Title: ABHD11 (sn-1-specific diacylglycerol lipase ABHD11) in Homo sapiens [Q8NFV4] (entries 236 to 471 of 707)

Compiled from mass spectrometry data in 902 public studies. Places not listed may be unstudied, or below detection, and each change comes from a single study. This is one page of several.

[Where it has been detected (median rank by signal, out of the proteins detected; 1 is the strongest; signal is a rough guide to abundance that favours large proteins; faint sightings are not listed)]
- MCF10A cells: no. 2400 of 6300 (7 studies, 1900 to 3900)
- kidney endothelial cells: no. 2800 of 8500 (1 study)
- RMG-1 cells: no. 1500 of 2500 (1 study)
- SCC61 cells: no. 1700 of 3300 (1 study)
- CFPAC-1 cells: no. 1400 of 2300 (1 study)
- A-498 cells: no. 2200 of 5300 (2 studies)
- pancreatic tumor epithelium: no. 1700 of 3200 (1 study)
- tumor: no. 2400 of 6200 (1 study)
- PEO1 cells: no. 2400 of 6300 (1 study)
- MM.1S cells: no. 2300 of 5600 (8 studies, middle half 2100 to 2700)
- SK-N-SH cells (Homo sapiens with Japanese encephalitis virus): no. 1700 of 3200 (1 study)
- pancreatic neuroendocrine neoplasm: no. 2600 of 7000 (1 study)
- AML blasts: no. 2300 of 5800 (2 studies, 2200 to 2400)
- lymphoma cell lines: no. 2900 of 9100 (1 study)
- sensorimotor cortex: no. 1700 of 3200 (1 study)
- melanoma: no. 2600 of 7300 (3 studies, 1100 to 2700)
- cerebellum: no. 1900 of 3800 (3 studies, 1700 to 2600)
- AML cells: no. 2400 of 6000 (3 studies, 1800 to 2800)
- NB1 cells: no. 2800 of 8300 (2 studies, 2200 to 3400)
- mammary xenograft tumor (Homo sapiens with Mus musculus): no. 2800 of 8100 (1 study)
- esophagus: no. 2300 of 5800 (3 studies, 1300 to 3100)
- SK-BR-3 cells: no. 2300 of 5600 (3 studies, 1000 to 2500)
- liver spheroids: no. 2400 of 5900 (1 study)
- SK-N-SH cells (Homo sapiens with West Nile virus): no. 1800 of 3200 (1 study)
- Burkitt lymphoma tumor: no. 2200 of 4900 (1 study)
- Caco-2 cells (Homo sapiens with Severe acute respiratory syndrome coronavirus 2): no. 2200 of 5100 (4 studies, 2200 to 2300)
- SK-OV-3 cells: no. 2100 of 4400 (2 studies, 1800 to 2400)
- Caki-1 cells: no. 1500 of 2200 (1 study)
- RKO cells: no. 2600 of 7000 (5 studies, 1800 to 3300)
- OECM-1 cells: no. 2600 of 6700 (1 study)
- HaCaT cells: no. 2300 of 5300 (6 studies, 700 to 4400)
- iPSC-derived cardiac cells: no. 2600 of 6800 (1 study)
- HMC3 cells: no. 2900 of 8100 (2 studies, 2600 to 3100)
- soleus muscle: no. 2200 of 4700 (2 studies, 2000 to 2400)
- MDA-MB-468 cells: no. 2400 of 5600 (5 studies, 800 to 2900)
- amniotic fluid cells: no. 1700 of 2700 (1 study)
- medulloblastoma: no. 2800 of 7700 (2 studies, 2400 to 3200)
- SCC13 cells: no. 2100 of 4400 (1 study)
- lung endothelial cells: no. 3000 of 8500 (1 study)
- colon cancer cells: no. 2500 of 6100 (1 study)
- nasal mucosa: no. 2000 of 4000 (1 study)
- cerebral cortex: no. 2200 of 4600 (4 studies, 1700 to 2700)
- SK-MEL-147 cells: no. 2900 of 8000 (1 study)
- RPE1 cells: no. 2300 of 5100 (2 studies, 1000 to 3600)
- SK-MEL-2 cells: no. 2600 of 6600 (1 study)
- 2-cell embryo: no. 2600 of 6100 (1 study)
- pericytes: no. 2600 of 6500 (1 study)
- substantia nigra: no. 2300 of 5000 (2 studies, 1900 to 2700)
- germinal vesicle oocytes: no. 2500 of 6000 (1 study)
- OPM-2 cells: no. 3000 of 8100 (1 study)
- KM12L4a cells: no. 2500 of 5600 (1 study)
- MDA-MB-231 cells: no. 2500 of 5800 (18 studies, middle half 2300 to 3000)
- Hs 766T cells: no. 1700 of 2700 (1 study)
- brown adipocytes: no. 1800 of 3100 (1 study)
- bone marrow stromal stem cells: no. 2000 of 3700 (1 study)
- iPS cells: no. 1900 of 3400 (3 studies, 1700 to 3600)
- U1 cells (Homo sapiens with Human immunodeficiency virus 1): no. 2700 of 6400 (1 study)
- brain: no. 2200 of 4500 (4 studies, 1500 to 2800)
- A549-hACE2 cells: no. 2800 of 6700 (1 study)
- CA1 region of hippocampus: no. 2500 of 5300 (1 study)
- HepaRG cells: no. 1600 of 2400 (1 study)
- HEL cells: no. 2500 of 5500 (1 study)
- differentiated neural progenitor cells: no. 2600 of 5900 (1 study)
- limbal epithelial stem cells: no. 2200 of 4100 (1 study)
- glioma stem cells: no. 3100 of 8500 (2 studies, 2700 to 3600)
- BxPC-3 cells: no. 2000 of 3400 (2 studies, 1900 to 2000)
- A549-hACE2 cells (Homo sapiens with Severe acute respiratory syndrome coronavirus 2): no. 2800 of 6700 (1 study)
- olfactory bulb: no. 1800 of 2700 (1 study)
- blood outgrowth endothelial cells: no. 3200 of 8300 (1 study)
- foreskin fibroblasts: no. 2900 of 7200 (1 study)
- Ramos cells: no. 2800 of 6600 (3 studies, 2000 to 3200)
- mobilized peripheral blood CD34+ cells: no. 3200 of 8300 (1 study)
- pelvis bone marrow: no. 2600 of 5500 (1 study)
- cerebral organoids: no. 2700 of 6100 (6 studies, 1800 to 4300)
- keratinocytes: no. 2200 of 4100 (4 studies, 1700 to 2400)
- hippocampus: no. 2300 of 4200 (3 studies, 1700 to 2500)
- OCI-AML3 cells: no. 2300 of 4300 (3 studies, 2200 to 2800)
- motor cortex: no. 1900 of 3000 (1 study)
- BT40 cells: no. 2400 of 4600 (1 study)
- aortic endothelial cells: no. 3300 of 8600 (1 study)
- CuFi-5 cells: no. 2100 of 3700 (1 study)
- H1975 cells: no. 1900 of 3000 (1 study)
- CD4+ CAR-T cells: no. 2500 of 5100 (1 study)
- HUVEC-CS cells: no. 2700 of 5900 (1 study)
- cancer cell lines: no. 2900 of 6900 (2 studies, 2900 to 3000)
- endothelial colony forming cells: no. 3200 of 8300 (1 study)
- premotor cortex: no. 2100 of 3700 (1 study)
- embryoid bodies: no. 3000 of 7200 (1 study)
- brainstem organoids: no. 1900 of 3000 (1 study)
- leukemic stem/progenitor cells: no. 3100 of 7800 (1 study)
- pancreatic stellate cells: no. 2300 of 4200 (1 study)
- EA.hy926 cells: no. 3200 of 7900 (2 studies, 2400 to 3900)
- JeKo-1 cells: no. 2600 of 5500 (1 study)
- peripheral blood AML blasts: no. 2600 of 5500 (1 study)
- THP-1 macrophages: no. 2700 of 5600 (4 studies, 1600 to 3500)
- skin organoid epidermis: no. 3000 of 7100 (1 study)
- liver endothelial cells: no. 3300 of 8400 (1 study)
- SW48 cells: no. 2100 of 3400 (1 study)
- SNU-C5 cells (Homo sapiens with Escherichia coli): no. 3400 of 9100 (1 study)
- THP-1 macrophages (Homo sapiens with Vaccinia virus): no. 3000 of 7200 (1 study)
- JSQ-3 cells: no. 2000 of 3300 (1 study)
- KG-1 cells: no. 2800 of 6000 (1 study)
- A549-ACE2 cells (Homo sapiens with Severe acute respiratory syndrome coronavirus 2): no. 2600 of 5400 (2 studies, 2600 to 2700)
- MelJuSo cells: no. 2900 of 6700 (1 study)
- iPSC-derived neurons: no. 3100 of 7500 (4 studies, 2700 to 3800)
- A549-ACE2 cells (Homo sapiens with Severe acute respiratory syndrome-related coronavirus): no. 2700 of 5700 (1 study)
- NCI-H2030 cells: no. 2700 of 5600 (2 studies, 2600 to 2900)
- middle temporal gyrus: no. 2100 of 3200 (1 study)
- HUVEC: no. 3100 of 7500 (4 studies, 2500 to 4100)
- SNU-C5 cells: no. 3200 of 8000 (1 study)
- DU145 cells: no. 2900 of 6200 (2 studies, 2600 to 3100)
- frontal cortex: no. 2100 of 3300 (1 study)
- hepatocyte spheroids: no. 2100 of 3400 (2 studies, 1800 to 2400)
- induced pluripotent stem cells: no. 3200 of 7700 (14 studies, middle half 2700 to 3800)
- HMy2.C1R cells: no. 3200 of 7700 (1 study)
- stem cell-derived cardiomyocyte aggregates: no. 2300 of 4000 (1 study)
- monocyte-derived macrophages: no. 2800 of 5800 (4 studies, 2200 to 3200)
- occipital cortex: no. 2300 of 3800 (1 study)
- iPSC-derived dopaminergic neurons: no. 3400 of 8800 (1 study)
- peripheral blood leukocytes: no. 2300 of 4100 (1 study)
- A549-ACE2 cells: no. 2700 of 5400 (2 studies, 2600 to 2900)
- myotubes: no. 2600 of 4800 (1 study)
- bronchial epithelial cells: no. 2500 of 4600 (2 studies, 1600 to 3400)
- OV81.2 cells: no. 3200 of 7200 (1 study)
- SH-SY5Y cells: no. 3200 of 7500 (10 studies, middle half 2700 to 3900)
- HepG2 cells: no. 3200 of 7400 (14 studies, middle half 2500 to 3700)
- Tig120 fibroblasts: no. 2200 of 3500 (1 study)
- DAOY cells: no. 2900 of 5900 (2 studies, 2500 to 3200)
- synovial membrane: no. 3100 of 7000 (1 study)
- pericytes (Homo sapiens with Human immunodeficiency virus 1 with Severe acute respiratory syndrome coronavirus 2): no. 3000 of 6500 (1 study)
- perirhinal cortex: no. 2600 of 4900 (1 study)
- glioblastoma tumor: no. 2100 of 3100 (1 study)
- Panc-1 cells: no. 3200 of 7200 (4 studies, 2700 to 3400)
- UM-UC-3 cells: no. 2400 of 4100 (2 studies, 1600 to 3200)
- acute myeloid leukemia cells: no. 2500 of 4300 (1 study)
- temporal cortex: no. 2600 of 4800 (2 studies, 2300 to 2900)
- Caki-2 cells: no. 2200 of 3300 (1 study)
- pericytes (Homo sapiens with Severe acute respiratory syndrome coronavirus 2): no. 3100 of 6500 (1 study)
- luminal progenitor cells: no. 2900 of 5800 (1 study)
- T24 cells: no. 3400 of 7700 (2 studies, 3100 to 3700)
- brain endothelial cells: no. 3500 of 8500 (1 study)
- bile duct: no. 2600 of 4600 (1 study)
- liver: no. 2700 of 4800 (15 studies, middle half 2100 to 2800)
- epidermal keratinocytes: no. 2200 of 3400 (2 studies, 2000 to 2500)
- RCC4 cells: no. 3100 of 6300 (1 study)
- SCC-25 cells: no. 2200 of 3300 (1 study)
- pelvis: no. 2800 of 5400 (1 study)
- sperm: no. 2700 of 5000 (4 studies, 2400 to 3000)
- HFF-1 cells (Homo sapiens with Human betaherpesvirus 5): no. 2700 of 5100 (1 study)
- HEK293 cells: no. 3300 of 7100 (27 studies, middle half 2600 to 3800)
- pancreatic stroma: no. 2800 of 5300 (1 study)
- renal proximal tubular epithelial cells: no. 3400 of 7500 (1 study)
- subcutaneous adipose tissue: no. 2700 of 4800 (2 studies, 2100 to 3300)
- A549 cells (Homo sapiens with Severe acute respiratory syndrome coronavirus 2): no. 3000 of 6000 (2 studies)
- N/TERT keratinocytes: no. 2700 of 4700 (1 study)
- A549 cells (Homo sapiens with Human adenovirus C serotype 5): no. 2900 of 5600 (1 study)
- fibroblasts: no. 3200 of 6800 (3 studies, 1800 to 4100)
- NCI-H1975 cells: no. 3500 of 7900 (1 study)
- cortical organoids: no. 2500 of 4100 (2 studies, 2200 to 2800)
- entorhinal cortex: no. 2700 of 4800 (1 study)
- RS4;11 cells: no. 3000 of 5800 (1 study)
- RD cells: no. 3400 of 7700 (2 studies, 3400 to 3500)
- SK-N-BE(2) cells: no. 3200 of 6600 (2 studies, 2700 to 3600)
- Purkinje cells: no. 2300 of 3400 (1 study)
- HSMM-C3 cells: no. 2500 of 4100 (1 study)
- skin: no. 2800 of 5200 (3 studies, 2800 to 3400)
- hESC-derived organoids: no. 3300 of 7200 (1 study)
- chronic lymphocytic leukemia cells: no. 2500 of 4000 (2 studies, 2200 to 2800)
- RPTEC/TERT1 cells: no. 2500 of 4000 (1 study)
- A549 cells (Homo sapiens with Influenza B virus): no. 2900 of 5300 (1 study)
- QBI-293 cells: no. 3300 of 7000 (1 study)
- A549 cells (Homo sapiens with Influenza A virus): no. 3400 of 7100 (4 studies, 2400 to 4200)
- BE(2)-C cells: no. 3400 of 7400 (1 study)
- A375 cells: no. 3400 of 7100 (6 studies, 2600 to 4100)
- NCI-H929 cells: no. 3700 of 8500 (1 study)
- stem cell-derived cerebral organoids: no. 3000 of 5600 (1 study)
- 143B cells: no. 2700 of 4500 (1 study)
- Huh7 cells: no. 3500 of 7500 (8 studies, middle half 2700 to 4200)
- SKOV3-IP1 cells: no. 3200 of 6300 (1 study)
- giant cell tumor of bone cells: no. 3400 of 7000 (1 study)
- ovarian clear cell carcinoma cells: no. 3100 of 6100 (1 study)
- SNU-423 cells: no. 3300 of 6600 (1 study)
- A549 cells: no. 3300 of 6500 (21 studies, middle half 2600 to 3800)
- temporal lobe: no. 2500 of 3800 (1 study)
- K562 cells: no. 3300 of 6600 (14 studies, middle half 2600 to 3900)
- gingival fibroblasts (Homo sapiens with Human alphaherpesvirus 1): no. 2900 of 5200 (1 study)
- craniopharyngioma: no. 2900 of 5300 (1 study)
- skin fibroblasts: no. 2700 of 4500 (3 studies, 1600 to 4900)
- TEX cells: no. 3300 of 6800 (1 study)
- renal proximal tubular epithelial cells (Homo sapiens with BK polyomavirus): no. 3500 of 7500 (1 study)
- THP-1 cells (Homo sapiens with Semliki Forest virus): no. 2900 of 4900 (1 study)
- HAP1 cells: no. 3500 of 7200 (7 studies, 2900 to 5600)
- bronchial epithelial cells (Homo sapiens with Severe acute respiratory syndrome coronavirus 2): no. 3000 of 5400 (1 study)
- MFM223 and MDA-MB-231 cells: no. 3400 of 6900 (1 study)
- WM239A cells: no. 3500 of 7200 (1 study)
- ML-2 cells: no. 3100 of 5800 (1 study)
- bone marrow mesenchymal stem cells: no. 3100 of 5500 (2 studies, 2300 to 3900)
- HL-60 cells: no. 3000 of 5300 (3 studies, 1800 to 3400)
- umbilical vein endothelial cells: no. 3200 of 5900 (3 studies, 2200 to 3300)
- cardiac endothelial cells: no. 3800 of 8400 (1 study)
- HEK293T cells (Homo sapiens with Severe acute respiratory syndrome coronavirus 2): no. 3000 of 5200 (1 study)
- U-937 cells: no. 3300 of 6400 (3 studies, 2700 to 3500)
- SIG-M5 cells: no. 3200 of 5800 (1 study)
- kidney tubular epithelial cells: no. 4000 of 9200 (1 study)
- VL-17A cells: no. 3300 of 6100 (1 study)
- Jurkat cells: no. 3600 of 7500 (5 studies, 2100 to 4400)
- SK-HEP-1 cells: no. 2500 of 3600 (1 study)
- EOL-1 cells: no. 3200 of 5900 (1 study)
- bronchial epithelial cells (Homo sapiens with Severe acute respiratory syndrome-related coronavirus): no. 3100 of 5400 (1 study)
- synovial fibroblasts: no. 3300 of 6000 (1 study)
- NB4 cells: no. 3300 of 6000 (1 study)
- Huh7 cells (Homo sapiens with Severe acute respiratory syndrome coronavirus 2): no. 3300 of 5900 (2 studies, 1900 to 4600)
- skin-derived mast cells: no. 2700 of 4100 (1 study)
- OCI-AML2 cells: no. 3300 of 6100 (1 study)
- HEK293T cells: no. 3400 of 6300 (23 studies, middle half 2700 to 4200)
- choroid plexus organoids: no. 3400 of 6300 (1 study)
- OVCAR-8 cells: no. 3300 of 6000 (1 study)
- SD-1 cells: no. 3200 of 5700 (1 study)
- dermal fibroblasts: no. 3400 of 6100 (4 studies, 3100 to 4900)
- K029A cells: no. 3500 of 6600 (1 study)
- PNT1A cells: no. 3100 of 5300 (1 study)
- SK-N-BE(2)-C cells: no. 3000 of 4700 (1 study)
- CD34+ hematopoietic stem/progenitor cells: no. 3600 of 7000 (1 study)
- bone marrow mesenchymal stromal cells: no. 3000 of 4800 (2 studies, 2500 to 3500)
- ChiPS4 cells: no. 2700 of 3900 (1 study)
- skull bone marrow: no. 2900 of 4300 (1 study)
- SKM-1 cells: no. 3400 of 6000 (1 study)
- neurons: no. 3300 of 5800 (1 study)
- pluripotent stem cells: no. 3300 of 5600 (1 study)
- embryonic stem cells: no. 3700 of 7200 (5 studies, 1800 to 4900)
- osteoblasts: no. 3700 of 7100 (1 study)
- white matter: no. 3600 of 6900 (1 study)
- SK-N-SH cells (Homo sapiens with Severe acute respiratory syndrome coronavirus 2): no. 3000 of 4600 (1 study)
- H460 cells: no. 3100 of 4800 (2 studies, 2000 to 4200)
- iPSC-derived astrocytes: no. 3700 of 6800 (4 studies, 1000 to 4000)
- hippocampal graft (Homo sapiens with Mus musculus): no. 3900 of 7600 (1 study)